## DTT/acetonitrile-treated serum from mice with malaria-associated ARDS at day 7 versus uninfected controls

Male DBA/2 mice infected with Plasmodium berghei ANKA that showed ARDS at necropsy on day 7 after infection were compared with uninfected mice. Before digestion, the serum was treated with dithiothreitol and acetonitrile to reduce albumin and other abundant disulfide-rich or large proteins.

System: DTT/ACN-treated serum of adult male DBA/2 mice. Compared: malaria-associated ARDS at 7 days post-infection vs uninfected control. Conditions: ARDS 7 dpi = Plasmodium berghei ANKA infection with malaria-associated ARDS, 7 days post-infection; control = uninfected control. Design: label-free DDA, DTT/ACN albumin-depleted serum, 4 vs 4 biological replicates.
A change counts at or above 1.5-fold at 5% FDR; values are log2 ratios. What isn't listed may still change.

Of 173 proteins compared, 36 were higher and 32 lower in “ARDS 7 dpi” than in “control”.

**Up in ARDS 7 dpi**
  Saa2, Serum amyloid A-2 protein — +9.7
  Saa1, Serum amyloid A-1 protein — +8.3
  Il18bp, Interleukin-18-binding protein — +5.6
  Pla2g7, Platelet-activating factor acetylhydrolase — +5.1
  P01660, Ig kappa chain V-III region PC 3741/TEPC 111 — +4.5
  Orm2, Alpha-1-acid glycoprotein 2 — +3.8
  Actb, Actin, cytoplasmic 1 — +3.4
  Acta1, Actin, alpha skeletal muscle — +3.1
  Grn, Progranulin — +2.8
  Cd74, H-2 class II histocompatibility antigen gamma chain — +2.8
  Serpina3n, Serine protease inhibitor A3N — +2.5
  P01665, Ig kappa chain V-III region PC 7043 — +2.5
  Scgb1a1, Uteroglobin — +2.5
  P01670, Ig kappa chain V-III region PC 6684 — +2.4
  P01664, Ig kappa chain V-III region CBPC 101 — +2.4
  Psma5, Proteasome subunit alpha type-5 — +2.4
  Ighg2a, Immunoglobulin heavy constant gamma 2A — +2.4
  Gapdh, Glyceraldehyde-3-phosphate dehydrogenase — +2.3
  Ca2, Carbonic anhydrase 2 — +2.2
  Orm1, Alpha-1-acid glycoprotein 1 — +2.2
  Itih3, Inter-alpha-trypsin inhibitor heavy chain H3 — +2.2
  Mb, Myoglobin — +2.2
  Cp, Ceruloplasmin — +2.1
  Apcs, Serum amyloid P-component — +2.0
  P01662, Ig kappa chain V-III region ABPC 22/PC 9245 — +2.0
  Ambp, Protein AMBP — +1.9
  Dkk3, Dickkopf-related protein 3 — +1.8
  Hpx, Hemopexin — +1.8
  Hbb-b1, Hemoglobin subunit beta-1 — +1.7
  Hrg, Histidine-rich glycoprotein — +1.6
  Apof, Apolipoprotein F — +1.6
  Clu, Clusterin — +1.6
  Igkc, Immunoglobulin kappa constant — +1.5
  Hbb-b2, Hemoglobin subunit beta-2 — +1.5
  Serpina1d, Alpha-1-antitrypsin 1-4 — +1.2

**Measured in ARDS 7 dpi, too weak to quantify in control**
  Myl1, Myosin light chain 1/3, skeletal muscle isoform — 4/4 replicates

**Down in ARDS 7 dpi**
  Lifr, Leukemia inhibitory factor receptor — -5.0
  Mup6, Major urinary protein 6 — -4.8
  Hp, Haptoglobin — -3.7
  Gsn, Gelsolin — -3.4
  Cpn1, Carboxypeptidase N catalytic chain — -3.2
  C8g, Complement component C8 gamma chain — -2.7
  Klkb1, Plasma kallikrein — -2.7
  C9, Complement component C9 — -2.7
  Apoc1, Apolipoprotein C-I — -2.6
  C8a, Complement component C8 alpha chain — -2.5
  C8b, Complement component C8 beta chain — -2.5
  Afm, Afamin — -2.4
  Gpld1, Phosphatidylinositol-glycan-specific phospholipase D — -2.2
  Itih1, Inter-alpha-trypsin inhibitor heavy chain H1 — -2.1
  Lum, Lumican — -1.8
  F10, Coagulation factor X — -1.8
  Mug1, Murinoglobulin-1 — -1.6
  Psap, Prosaposin — -1.6
  Sod3, Extracellular superoxide dismutase [Cu-Zn] — -1.6
  Apoc2, Apolipoprotein C-II — -1.6
  Pon1, Serum paraoxonase/arylesterase 1 — -1.5
  Cfp, Properdin — -1.4
  Apoc4, Apolipoprotein C-IV — -1.4
  Cpn2, Carboxypeptidase N subunit 2 — -1.3
  Plg, Plasminogen — -1.3
  Serpind1, Heparin cofactor 2 — -1.3
  Inhca, Inhibitor of carbonic anhydrase — -1.2
  Apoc3, Apolipoprotein C-III — -1.2
  Apoa2, Apolipoprotein A-II — -0.9
  Pzp, Pregnancy zone protein — -0.9
  H2-Q10, H-2 class I histocompatibility antigen, Q10 alpha chain — -0.8

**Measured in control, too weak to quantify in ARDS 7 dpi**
  C1qa, Complement C1q subcomponent subunit A — 4/4 replicates

Besides the serum amyloid A proteins and alpha-1-acid glycoproteins, the increases include IL-18-binding protein, platelet-activating factor acetylhydrolase and uteroglobin (Scgb1a1). Uteroglobin is secreted by lung club cells, and its rise in blood is a known sign of lung epithelial injury. Haptoglobin, plasma gelsolin, terminal complement C8 and C9, and soluble LIF receptor decrease, and skeletal muscle actin, myoglobin and myosin light chain rise, suggesting muscle damage.